== DENND2C (DENN domain-containing protein 2C) in Homo sapiens ==

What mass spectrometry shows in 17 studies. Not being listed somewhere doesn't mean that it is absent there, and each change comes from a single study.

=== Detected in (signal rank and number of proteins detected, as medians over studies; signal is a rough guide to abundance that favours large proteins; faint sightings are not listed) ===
* blood platelets | rank 730 of 3200 (3 studies, 300 to 1200)
* platelets | rank 1200 of 3500 (4 studies, 620 to 2200)
* JJN-3 cells | rank 2700 of 8400 (1 study)
* NCI-H929 cells | rank 3100 of 8500 (1 study)
* peripheral blood mononuclear cells | rank 3800 of 6500 (2 studies, 3700 to 4000)
* N/TERT-1 keratinocytes | rank 4800 of 6900 (1 study)
* MM.1S cells | rank 5600 of 8300 (1 study)
* foreskin fibroblasts | rank 6000 of 8800 (1 study)

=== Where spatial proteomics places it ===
* cytosol | NCI-H2009 cells

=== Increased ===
* day 4 of differentiation vs day 0 iPSCs [human Ff-I01 iPSCs differentiated into hepatocyte-like cells in 2D culture]: 2.8x (n=2)
* day 7 of differentiation vs day 0 iPSCs [human Ff-I01 iPSCs differentiated into hepatocyte-like cells in 2D culture]: 4.5x (n=3)
* day 9 of differentiation vs day 0 iPSCs [human Ff-I01 iPSCs differentiated into hepatocyte-like cells in 2D culture]: 15x (n=3)
* day 11 of differentiation vs day 0 iPSCs [human Ff-I01 iPSCs differentiated into hepatocyte-like cells in 2D culture]: 13x (n=3); this study has 3 more such comparisons
* squamous cell carcinoma vs adenocarcinoma [early-stage non-small cell lung cancer tumours]: 1.8x (n=32)

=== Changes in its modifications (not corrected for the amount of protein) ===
* S190 phosphorylation (Q68D51): CRP-XL (10 µg/ml, 5 min) vs resting [washed blood platelets from healthy adult volunteers]: 1.3x lower (n=5)
* S190 phosphorylation (Q68D51): 10% serum (10 min) vs untreated [human HaCaT cells]: 3.2x lower (n=4)
* S221 phosphorylation (Q68D51): CRP-XL (10 µg/ml, 5 min) vs resting [washed blood platelets from healthy adult volunteers]: 2.6x higher (n=5)
* S221 phosphorylation (Q68D51): 10% serum (10 min) vs untreated [human HaCaT cells]: 32x higher (n=4)
* S271 phosphorylation (Q68D51): CRP-XL (10 µg/ml, 5 min) vs resting [washed blood platelets from healthy adult volunteers]: 4.5x higher (n=5)
* S271 phosphorylation (Q68D51): 10% serum (10 min) vs untreated [human HaCaT cells]: 4.1x higher (n=4)
* S271 phosphorylation (Q68D51): 10% serum (10 min) vs untreated [human MIA PaCa-2 cells]: 3x higher (n=4)
* S271 phosphorylation (Q68D51): 10% serum (10 min) vs untreated [human ML-1 cells]: 5.3x higher (n=4)
* S296 phosphorylation (Q68D51): CRP-XL (10 µg/ml, 5 min) vs resting [washed blood platelets from healthy adult volunteers]: 21x higher (n=5)
* S305 phosphorylation (Q68D51): CRP-XL (10 µg/ml, 5 min) vs resting [washed blood platelets from healthy adult volunteers]: 6x lower (n=5)
* S445 phosphorylation (Q68D51): CRP-XL (10 µg/ml, 5 min) vs resting [washed blood platelets from healthy adult volunteers]: 1.4x lower (n=5)
* S68 phosphorylation (Q68D51): CRP-XL (10 µg/ml, 5 min) vs resting [washed blood platelets from healthy adult volunteers]: 7.7x higher (n=5)
* T12 phosphorylation (Q68D51): 10% serum (10 min) vs untreated [human HaCaT cells]: 3x higher (n=4)
* T188 phosphorylation (Q68D51): CRP-XL (10 µg/ml, 5 min) vs resting [washed blood platelets from healthy adult volunteers]: 4.4x higher (n=5)
* T477 phosphorylation (Q68D51): CRP-XL (10 µg/ml, 5 min) vs resting [washed blood platelets from healthy adult volunteers]: 3.2x higher (n=5)
* T74 phosphorylation (Q68D51): CRP-XL (10 µg/ml, 5 min) vs resting [washed blood platelets from healthy adult volunteers]: 1.9x lower (n=5)
* Y185 phosphotyrosine (Q68D51): CRP-XL (10 µg/ml, 5 min) vs resting [washed blood platelets from healthy adult volunteers]: 4x higher (n=5)
* Y228 phosphotyrosine (Q68D51): CRP-XL (10 µg/ml, 5 min) vs resting [washed blood platelets from healthy adult volunteers]: 2.5x higher (n=5)
* Y301 phosphotyrosine (Q68D51): CRP-XL (10 µg/ml, 5 min) vs resting [washed blood platelets from healthy adult volunteers]: 3.4x higher (n=5)
* Y475 phosphotyrosine (Q68D51): CRP-XL (10 µg/ml, 5 min) vs resting [washed blood platelets from healthy adult volunteers]: 7.3x higher (n=5)